== Synechocystis sp. PCC 6803 immobilized in alginate films: day 21 versus day 1 (rows 1–147 of 886) ==

Synechocystis sp. PCC 6803, a unicellular model cyanobacterium, was entrapped in thin calcium-alginate hydrogel films and kept in BG-11 medium at 30 °C under continuous light with 3% CO2. Cells were released from the films with EDTA after 1 and 21 days. At three weeks, comparable suspension cultures have largely lost photosynthetic activity, whereas the films are still photosynthetically active.

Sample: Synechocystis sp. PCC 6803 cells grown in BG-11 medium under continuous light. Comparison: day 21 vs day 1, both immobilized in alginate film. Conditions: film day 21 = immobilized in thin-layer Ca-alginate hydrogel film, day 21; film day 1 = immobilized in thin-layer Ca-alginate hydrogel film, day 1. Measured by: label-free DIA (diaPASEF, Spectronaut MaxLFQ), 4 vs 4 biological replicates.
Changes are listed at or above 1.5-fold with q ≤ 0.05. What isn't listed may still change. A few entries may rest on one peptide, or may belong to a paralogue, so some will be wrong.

Of 2991 proteins compared, 458 were higher and 428 lower in “film day 21” than in “film day 1”.

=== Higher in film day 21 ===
{"Gene": "sll1552", "Accession": "P74651", "Name": "Sll1552 protein", "Factor": "22x", "Consistent replicates": "4/4"}
{"Gene": "slr1544", "Accession": "P73430", "Name": "Slr1544 protein", "Factor": "17x", "Consistent replicates": "4/4"}
{"Gene": "kdpC", "Accession": "P73869", "Name": "Potassium-transporting ATPase KdpC subunit", "Factor": "14x", "Consistent replicates": "4/4"}
{"Gene": "cysT", "Accession": "Q01895", "Name": "Sulfate transport system permease protein CysT", "Factor": "14x", "Consistent replicates": "4/4"}
{"Gene": "pstB3", "Accession": "P73788", "Name": "Phosphate import ATP-binding protein PstB 3", "Factor": "13x", "Consistent replicates": "4/4"}
{"Gene": "pstA", "Accession": "Q55197", "Name": "Phosphate transport system permease protein PstA", "Factor": "13x", "Consistent replicates": "4/4"}
{"Gene": "kdpB", "Accession": "P73867", "Name": "Potassium-transporting ATPase ATP-binding subunit", "Factor": "12x", "Consistent replicates": "4/4"}
{"Gene": "slr0957", "Accession": "P74329", "Name": "Slr0957 protein", "Factor": "12x", "Consistent replicates": "4/4"}
{"Gene": "pstB1", "Accession": "Q55196", "Name": "Phosphate import ATP-binding protein PstB 1", "Factor": "11x", "Consistent replicates": "4/4"}
{"Gene": "sbpA", "Accession": "Q01903", "Name": "Sulfate-binding protein", "Factor": "11x", "Consistent replicates": "4/4"}
{"Gene": "kdpA", "Accession": "P73866", "Name": "Potassium-transporting ATPase potassium-binding subunit", "Factor": "11x", "Consistent replicates": "4/4"}
{"Gene": "cysR", "Accession": "Q55854", "Name": "Regulatory protein CysR homolog", "Factor": "9.4x", "Consistent replicates": "4/4"}
{"Gene": "sll0654", "Accession": "P72939", "Name": "Alkaline phosphatase", "Factor": "9x", "Consistent replicates": "4/4"}
{"Gene": "sphX", "Accession": "Q55200", "Name": "Protein SphX", "Factor": "8.8x", "Consistent replicates": "4/4"}
{"Gene": "pstB2", "Accession": "Q55195", "Name": "Phosphate import ATP-binding protein PstB 2", "Factor": "8.4x", "Consistent replicates": "4/4"}
{"Gene": "pstC", "Accession": "Q55198", "Name": "Phosphate transport system permease protein", "Factor": "7.8x", "Consistent replicates": "4/4"}
{"Gene": "sll6053", "Accession": "Q6YRV1", "Name": "Sll6053 protein", "Factor": "7.4x", "Consistent replicates": "4/4"}
{"Gene": "hliC", "Accession": "P73563", "Name": "High light-inducible protein HliC", "Factor": "7x", "Consistent replicates": "4/4"}
{"Gene": "phaP", "Accession": "P73545", "Name": "Phasin PhaP", "Factor": "6.9x", "Consistent replicates": "4/4"}
{"Gene": "hsp17", "Accession": "P72977", "Name": "16.6 kDa small heat shock protein, molecular chaperon", "Factor": "6.5x", "Consistent replicates": "4/4"}
{"Gene": "kdpD", "Accession": "P73870", "Name": "Putative sensor protein KdpD", "Factor": "6.2x", "Consistent replicates": "4/4"}
{"Gene": "sll6055", "Accession": "Q6YRU9", "Name": "Sll6055 protein", "Factor": "6.2x", "Consistent replicates": "4/4"}
{"Gene": "sll6054", "Accession": "Q6YRV0", "Name": "Sll6054 protein", "Factor": "6x", "Consistent replicates": "4/4"}
{"Gene": "cysA", "Accession": "P74548", "Name": "Sulfate/thiosulfate import ATP-binding protein CysA", "Factor": "6x", "Consistent replicates": "4/4"}
{"Gene": "ssr7040", "Accession": "Q6ZEF8", "Name": "Ssr7040 protein", "Factor": "5x", "Consistent replicates": "4/4"}
{"Gene": "ssr2803", "Accession": "P74271", "Name": "Ssr2803 protein", "Factor": "4.6x", "Consistent replicates": "4/4"}
{"Gene": "slr1119", "Accession": "P72634", "Name": "Slr1119 protein", "Factor": "4.3x", "Consistent replicates": "4/4"}
{"Gene": "slr1258", "Accession": "P73798", "Name": "Slr1258 protein", "Factor": "4.3x", "Consistent replicates": "4/4"}
{"Gene": "slr0581", "Accession": "Q55408", "Name": "Slr0581 protein", "Factor": "4.1x", "Consistent replicates": "4/4"}
{"Gene": "rpoE", "Accession": "P73744", "Name": "RNA polymerase sigma-E factor", "Factor": "4.1x", "Consistent replicates": "4/4"}
{"Gene": "slr5088", "Accession": "Q6ZEP2", "Name": "Slr5088 protein", "Factor": "4x", "Consistent replicates": "4/4"}
{"Gene": "sll1515", "Accession": "P72975", "Name": "Sll1515 protein", "Factor": "4x", "Consistent replicates": "4/4"}
{"Gene": "pstS", "Accession": "Q55199", "Name": "Phosphate-binding protein", "Factor": "3.9x", "Consistent replicates": "4/4"}
{"Gene": "sll6052", "Accession": "Q6YRV2", "Name": "Sll6052 protein", "Factor": "3.8x", "Consistent replicates": "4/4"}
{"Gene": "slr1918", "Accession": "P73116", "Name": "Slr1918 protein", "Factor": "3.8x", "Consistent replicates": "4/4"}
{"Gene": "ssr2422", "Accession": "P73517", "Name": "Thylakoid membrane protein ssr2422", "Factor": "3.8x", "Consistent replicates": "4/4"}
{"Gene": "ssr0692", "Accession": "P74791", "Name": "Ssr0692 protein", "Factor": "3.7x", "Consistent replicates": "4/4"}
{"Gene": "cysW", "Accession": "P74547", "Name": "Sulfate transport system permease protein CysW", "Factor": "3.6x", "Consistent replicates": "4/4"}
{"Gene": "slr5087", "Accession": "Q6ZEP3", "Name": "Slr5087 protein", "Factor": "3.6x", "Consistent replicates": "4/4"}
{"Gene": "sll1161", "Accession": "P73774", "Name": "Adenylate cyclase", "Factor": "3.6x", "Consistent replicates": "4/4"}
{"Gene": "sll1251", "Accession": "P74084", "Name": "Sll1251 protein", "Factor": "3.5x", "Consistent replicates": "4/4"}
{"Gene": "sll0723", "Accession": "P74647", "Name": "Sll0723 protein", "Factor": "3.5x", "Consistent replicates": "4/4"}
{"Gene": "slr1232", "Accession": "P73477", "Name": "Slr1232 protein", "Factor": "3.4x", "Consistent replicates": "4/4"}
{"Gene": "slr1079", "Accession": "P72916", "Name": "Slr1079 protein", "Factor": "3.4x", "Consistent replicates": "4/4"}
{"Gene": "sll1163", "Accession": "P73772", "Name": "Sll1163 protein", "Factor": "3.3x", "Consistent replicates": "4/4"}
{"Gene": "slr0081", "Accession": "Q55802", "Name": "Sensory transduction protein RegX3", "Factor": "3.3x", "Consistent replicates": "4/4"}
{"Gene": "sll0740", "Accession": "Q55992", "Name": "Sll0740 protein", "Factor": "3.2x", "Consistent replicates": "4/4"}
{"Gene": "slr1543", "Accession": "P73427", "Name": "DNA-damage-inducible protein", "Factor": "3.2x", "Consistent replicates": "4/4"}
{"Gene": "slr1562", "Accession": "P74593", "Name": "Probable glutaredoxin slr1562", "Factor": "3.2x", "Consistent replicates": "4/4"}
{"Gene": "ppk", "Accession": "Q55898", "Name": "Polyphosphate kinase", "Factor": "3.1x", "Consistent replicates": "4/4"}
{"Gene": "sll0205", "Accession": "Q55691", "Name": "Sll0205 protein", "Factor": "3.1x", "Consistent replicates": "4/4"}
{"Gene": "sll0540", "Accession": "Q55410", "Name": "Sll0540 protein", "Factor": "3.1x", "Consistent replicates": "4/4"}
{"Gene": "sll7047", "Accession": "Q6ZEF1", "Name": "Sll7047 protein", "Factor": "3.1x", "Consistent replicates": "4/4"}
{"Gene": "slr5073", "Accession": "Q6ZEQ7", "Name": "Uncharacterized protein", "Factor": "3.1x", "Consistent replicates": "4/4"}
{"Gene": "slr0292", "Accession": "P74414", "Name": "Slr0292 protein", "Factor": "3.1x", "Consistent replicates": "4/4"}
{"Gene": "slr2127", "Accession": "P73994", "Name": "Slr2127 protein", "Factor": "3.1x", "Consistent replicates": "4/4"}
{"Gene": "sll5123", "Accession": "Q6ZEK7", "Name": "Sll5123 protein", "Factor": "3x", "Consistent replicates": "4/4"}
{"Gene": "sll0846", "Accession": "P73752", "Name": "Sll0846 protein", "Factor": "2.9x", "Consistent replicates": "4/4"}
{"Gene": "sll0230", "Accession": "P72699", "Name": "UPF0045 protein sll0230", "Factor": "2.9x", "Consistent replicates": "4/4"}
{"Gene": "slr0106", "Accession": "Q55877", "Name": "Slr0106 protein", "Factor": "2.9x", "Consistent replicates": "4/4"}
{"Gene": "ssl5113", "Accession": "Q6ZEL7", "Name": "Uncharacterized protein", "Factor": "2.9x", "Consistent replicates": "4/4"}
{"Gene": "sll0595", "Accession": "Q55853", "Name": "Sll0595 protein", "Factor": "2.9x", "Consistent replicates": "4/4"}
{"Gene": "yefA", "Accession": "P72908", "Name": "GDP-mannose 4,6-dehydratase", "Factor": "2.9x", "Consistent replicates": "4/4"}
{"Gene": "sll0783", "Accession": "Q55950", "Name": "Sll0783 protein", "Factor": "2.9x", "Consistent replicates": "4/4"}
{"Gene": "ssr5009", "Accession": "Q6ZEX1", "Name": "Uncharacterized protein", "Factor": "2.9x", "Consistent replicates": "4/4"}
{"Gene": "ziaA", "Accession": "P73273", "Name": "Zinc exporter", "Factor": "2.8x", "Consistent replicates": "4/4"}
{"Gene": "slr1327", "Accession": "P74010", "Name": "Slr1327 protein", "Factor": "2.8x", "Consistent replicates": "4/4"}
{"Gene": "sll1725", "Accession": "P73400", "Name": "ABC transporter", "Factor": "2.8x", "Consistent replicates": "4/4"}
{"Gene": "slr2045", "Accession": "P73087", "Name": "Uncharacterized membrane protein slr2045", "Factor": "2.8x", "Consistent replicates": "3/3"}
{"Gene": "sll1723", "Accession": "P73402", "Name": "Sll1723 protein", "Factor": "2.8x", "Consistent replicates": "4/4"}
{"Gene": "slr1236", "Accession": "P73483", "Name": "Slr1236 protein", "Factor": "2.8x", "Consistent replicates": "4/4"}
{"Gene": "sll0237", "Accession": "P73900", "Name": "Sll0237 protein", "Factor": "2.7x", "Consistent replicates": "4/4"}
{"Gene": "sll1825", "Accession": "P73288", "Name": "Aklaviketone reductase", "Factor": "2.7x", "Consistent replicates": "4/4"}
{"Gene": "sll1773", "Accession": "P73623", "Name": "Putative quercetin 2,3-dioxygenase sll1773", "Factor": "2.7x", "Consistent replicates": "4/4"}

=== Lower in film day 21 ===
{"Gene": "cmpB", "Accession": "Q55461", "Protein": "Bicarbonate transport system permease protein CmpB", "Factor": "19x", "Consistent replicates": "4/4"}
{"Gene": "slr6042", "Accession": "Q6YRW2", "Protein": "Slr6042 protein", "Factor": "17x", "Consistent replicates": "4/4"}
{"Gene": "cmpC", "Accession": "Q55462", "Protein": "Bicarbonate transport ATP-binding protein CmpC", "Factor": "13x", "Consistent replicates": "4/4"}
{"Gene": "cmpD", "Accession": "Q55463", "Protein": "Bicarbonate transport ATP-binding protein CmpD", "Factor": "11x", "Consistent replicates": "4/4"}
{"Gene": "slr1485", "Accession": "P72606", "Protein": "Slr1485 protein", "Factor": "7.5x", "Consistent replicates": "4/4"}
{"Gene": "ssl1263", "Accession": "P74809", "Protein": "Ssl1263 protein", "Factor": "7.2x", "Consistent replicates": "4/4"}
{"Gene": "spoIID", "Accession": "P73193", "Protein": "Sporulation protein SpoIID", "Factor": "7x", "Consistent replicates": "4/4"}
{"Gene": "sll0702", "Accession": "P72679", "Protein": "Sll0702 protein", "Factor": "6.9x", "Consistent replicates": "4/4"}
{"Gene": "sll1378", "Accession": "P74164", "Protein": "Sll1378 protein", "Factor": "6.4x", "Consistent replicates": "4/4"}
{"Gene": "sll8018", "Accession": "Q6ZE74", "Protein": "Sll8018 protein", "Factor": "6.2x", "Consistent replicates": "2/2"}
{"Gene": "desD", "Accession": "Q08871", "Protein": "sn-1 linoleoyl-lipid 6-desaturase", "Factor": "5.4x", "Consistent replicates": "4/4"}
{"Gene": "slr6043", "Accession": "Q6YRW1", "Protein": "Slr6043 protein", "Factor": "5.4x", "Consistent replicates": "3/3"}
{"Gene": "murI", "Accession": "P73737", "Protein": "Glutamate racemase", "Factor": "5.2x", "Consistent replicates": "4/4"}
{"Gene": "sll1549", "Accession": "P74656", "Protein": "Sll1549 protein", "Factor": "5.1x", "Consistent replicates": "4/4"}
{"Gene": "ycf35", "Accession": "Q55981", "Protein": "Ycf35", "Factor": "5x", "Consistent replicates": "4/4"}
{"Gene": "mltA", "Accession": "Q55666", "Protein": "peptidoglycan lytic exotransglycosylase", "Factor": "5x", "Consistent replicates": "4/4"}
{"Gene": "slr0514", "Accession": "Q55836", "Protein": "Slr0514 protein", "Factor": "4.4x", "Consistent replicates": "4/4"}
{"Gene": "sll0183", "Accession": "Q55773", "Protein": "Sll0183 protein", "Factor": "4.3x", "Consistent replicates": "4/4"}
{"Gene": "ssl3383", "Accession": "P73629", "Protein": "Ssl3383 protein", "Factor": "4.2x", "Consistent replicates": "4/4"}
{"Gene": "slr1929", "Accession": "P74481", "Protein": "Slr1929 protein", "Factor": "4.1x", "Consistent replicates": "4/4"}
{"Gene": "slr1431", "Accession": "P74540", "Protein": "Slr1431 protein", "Factor": "4x", "Consistent replicates": "4/4"}
{"Gene": "slr0121", "Accession": "Q55897", "Protein": "Slr0121 protein", "Factor": "3.9x", "Consistent replicates": "4/4"}
{"Gene": "alr", "Accession": "P54918", "Protein": "Alanine racemase", "Factor": "3.9x", "Consistent replicates": "4/4"}
{"Gene": "desC", "Accession": "Q55406", "Protein": "sn-1 stearoyl-lipid 9-desaturase", "Factor": "3.8x", "Consistent replicates": "4/4"}
{"Gene": "rpsS", "Accession": "P73316", "Protein": "Small ribosomal subunit protein uS19", "Factor": "3.7x", "Consistent replicates": "4/4"}
{"Gene": "petF", "Accession": "P73388", "Protein": "Ferredoxin", "Factor": "3.7x", "Consistent replicates": "4/4"}
{"Gene": "lytR", "Accession": "P74136", "Protein": "Membrane bound protein LytR", "Factor": "3.6x", "Consistent replicates": "4/4"}
{"Gene": "sepF", "Accession": "P73376", "Protein": "Cell division protein SepF", "Factor": "3.6x", "Consistent replicates": "4/4"}
{"Gene": "slr5111", "Accession": "Q6ZEL9", "Protein": "Uncharacterized protein", "Factor": "3.5x", "Consistent replicates": "4/4"}
{"Gene": "sll0789", "Accession": "Q55942", "Protein": "OmpR subfamily", "Factor": "3.5x", "Consistent replicates": "4/4"}
{"Gene": "slr1638", "Accession": "P74354", "Protein": "Slr1638 protein", "Factor": "3.5x", "Consistent replicates": "4/4"}
{"Gene": "ndhD3", "Accession": "P73394", "Protein": "NADH dehydrogenase subunit 4", "Factor": "3.4x", "Consistent replicates": "4/4"}
{"Gene": "slr1930", "Accession": "P74482", "Protein": "Slr1930 protein", "Factor": "3.4x", "Consistent replicates": "4/4"}
{"Gene": "slr0006", "Accession": "Q55667", "Protein": "L-threonylcarbamoyladenylate synthase", "Factor": "3.4x", "Consistent replicates": "4/4"}
{"Gene": "sll0478", "Accession": "Q55833", "Protein": "Sll0478 protein", "Factor": "3.4x", "Consistent replicates": "4/4"}
{"Gene": "chlN", "Accession": "P28372", "Protein": "Light-independent protochlorophyllide reductase subunit N", "Factor": "3.4x", "Consistent replicates": "4/4"}
{"Gene": "slr1924", "Accession": "P74474", "Protein": "D-alanyl-D-alanine carboxypeptidase", "Factor": "3.3x", "Consistent replicates": "4/4"}
{"Gene": "slr5126", "Accession": "Q6ZEK4", "Protein": "Uncharacterized protein", "Factor": "3.3x", "Consistent replicates": "4/4"}
{"Gene": "sll0788", "Accession": "Q55943", "Protein": "Sll0788 protein", "Factor": "3.3x", "Consistent replicates": "4/4"}
{"Gene": "slr1931", "Accession": "P74483", "Protein": "Slr1931 protein", "Factor": "3.2x", "Consistent replicates": "4/4"}
{"Gene": "slr1187", "Accession": "P74716", "Protein": "Slr1187 protein", "Factor": "3.2x", "Consistent replicates": "4/4"}
{"Gene": "sll0477", "Accession": "Q55834", "Protein": "Putative biopolymer transport protein ExbB-like 1", "Factor": "3.2x", "Consistent replicates": "4/4"}
{"Gene": "slr1708", "Accession": "P73214", "Protein": "Lysostaphin", "Factor": "3.2x", "Consistent replicates": "4/4"}
{"Gene": "slr0937", "Accession": "P74302", "Protein": "Slr0937 protein", "Factor": "3.1x", "Consistent replicates": "4/4"}
{"Gene": "sll1344", "Accession": "P74526", "Protein": "Sll1344 protein", "Factor": "3.1x", "Consistent replicates": "4/4"}
{"Gene": "cbaB", "Accession": "P74141", "Protein": "3-chlorobenzoate-3,4-dioxygenase", "Factor": "3x", "Consistent replicates": "4/4"}
{"Gene": "sll7029", "Accession": "Q6ZEG9", "Protein": "Sll7029 protein", "Factor": "3x", "Consistent replicates": "4/4"}
{"Gene": "fecE", "Accession": "P72592", "Protein": "Iron(III) dicitrate transport system permease protein FecE", "Factor": "3x", "Consistent replicates": "4/4"}
{"Gene": "psr", "Accession": "P73567", "Protein": "Regulation of penicillin binding protein 5 production", "Factor": "3x", "Consistent replicates": "4/4"}
{"Gene": "nlpD", "Accession": "P74517", "Protein": "Lipoprotein NlpD", "Factor": "3x", "Consistent replicates": "4/4"}
{"Gene": "sll1507", "Accession": "P72989", "Protein": "Sll1507 protein", "Factor": "2.9x", "Consistent replicates": "4/4"}
{"Gene": "truA", "Accession": "P73295", "Protein": "tRNA pseudouridine synthase A", "Factor": "2.9x", "Consistent replicates": "4/4"}
{"Gene": "ctpB", "Accession": "P75023", "Protein": "Carboxyl-terminal-processing protease", "Factor": "2.9x", "Consistent replicates": "4/4"}
{"Gene": "sll0371", "Accession": "Q55755", "Protein": "Sll0371 protein", "Factor": "2.9x", "Consistent replicates": "4/4"}
{"Gene": "sll1527", "Accession": "P74359", "Protein": "Sll1527 protein", "Factor": "2.8x", "Consistent replicates": "4/4"}
{"Gene": "sll0382", "Accession": "Q55743", "Protein": "Sll0382 protein", "Factor": "2.8x", "Consistent replicates": "4/4"}
{"Gene": "sll1832", "Accession": "P73118", "Protein": "Sll1832 protein", "Factor": "2.8x", "Consistent replicates": "2/2"}
{"Gene": "slr1668", "Accession": "P74673", "Protein": "Slr1668 protein", "Factor": "2.8x", "Consistent replicates": "4/4"}
{"Gene": "slr1923", "Accession": "P74473", "Protein": "Slr1923 protein", "Factor": "2.8x", "Consistent replicates": "4/4"}
{"Gene": "cmpA", "Accession": "Q55460", "Protein": "Bicarbonate-binding protein CmpA", "Factor": "2.8x", "Consistent replicates": "4/4"}
{"Gene": "ssr1256", "Accession": "P74639", "Protein": "Ssr1256 protein", "Factor": "2.8x", "Consistent replicates": "4/4"}
{"Gene": "slr1815", "Accession": "P73700", "Protein": "Slr1815 protein", "Factor": "2.7x", "Consistent replicates": "4/4"}
{"Gene": "ccmN", "Accession": "P72757", "Protein": "Carboxysome assembly protein CcmN", "Factor": "2.7x", "Consistent replicates": "4/4"}
{"Gene": "sll0513", "Accession": "Q55474", "Protein": "Sll0513 protein", "Factor": "2.7x", "Consistent replicates": "4/4"}
{"Gene": "frp", "Accession": "P74103", "Protein": "Fluorescence recovery protein", "Factor": "2.7x", "Consistent replicates": "4/4"}
{"Gene": "slr1436", "Accession": "P73502", "Protein": "Slr1436 protein", "Factor": "2.7x", "Consistent replicates": "4/4"}
{"Gene": "acsF1", "Accession": "P72584", "Protein": "Magnesium-protoporphyrin IX monomethyl ester [oxidative] cyclase 1", "Factor": "2.7x", "Consistent replicates": "4/4"}
{"Gene": "sll0254", "Accession": "P73872", "Protein": "Sll0254 protein", "Factor": "2.7x", "Consistent replicates": "4/4"}
{"Gene": "sll1734", "Accession": "P73393", "Protein": "Sll1734 protein", "Factor": "2.6x", "Consistent replicates": "4/4"}
{"Gene": "slr1674", "Accession": "P74262", "Protein": "Slr1674 protein", "Factor": "2.6x", "Consistent replicates": "4/4"}
{"Gene": "gloB", "Accession": "P72933", "Protein": "Hydroxyacylglutathione hydrolase", "Factor": "2.6x", "Consistent replicates": "4/4"}
{"Gene": "slr2118", "Accession": "P73985", "Protein": "Slr2118 protein", "Factor": "2.6x", "Consistent replicates": "4/4"}
{"Gene": "murC", "Accession": "P74528", "Protein": "UDP-N-acetylmuramate--L-alanine ligase", "Factor": "2.6x", "Consistent replicates": "4/4"}

After three weeks, uptake systems for phosphate (Pst proteins, SphX, alkaline phosphatase), sulfate (CysA, CysT, SbpA) and potassium (Kdp) are strongly raised, consistent with nutrients becoming depleted. The CmpB–D bicarbonate transporter, the fatty acid desaturases DesC and DesD, and ferredoxin PetF are lower. Much of this shift also appears in suspension cultures over two weeks.